Cbarp (CACN subunit beta associated regulatory protein), Rattus norvegicus

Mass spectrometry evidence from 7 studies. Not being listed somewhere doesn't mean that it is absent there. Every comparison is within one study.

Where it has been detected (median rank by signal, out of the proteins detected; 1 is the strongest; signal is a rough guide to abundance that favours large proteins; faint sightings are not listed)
frontal cortex  rank 2000 of 4800 (1 study)
neurointermediate lobe of pituitary  rank 3800 of 7000 (1 study)
hippocampus  rank 4200 of 8000 (3 studies, 3800 to 4400)
spinal cord  rank 4500 of 7100 (1 study)

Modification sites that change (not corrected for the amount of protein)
S23 and/or S28 phosphorylation (F1MAS1): differentiated rat L6 myotubes; aripiprazole vs untreated: 2.4× lower (n=4)
S23 and/or S28 phosphorylation (F1MAS1): differentiated rat L6 myotubes; thapsigargin vs untreated: 2.1× lower (n=4)
S23 and/or S28 phosphorylation (F1MAS1): differentiated rat L6 myotubes; hyperosmotic stress vs untreated: 3.6× lower (n=3)
S46 and/or S52 phosphorylation (F1MAS1): differentiated rat L6 myotubes; DNP vs untreated: 2.3× lower (n=4)
S46 and/or S52 phosphorylation (F1MAS1): differentiated rat L6 myotubes; hyperosmotic stress vs untreated: 2.1× lower (n=3)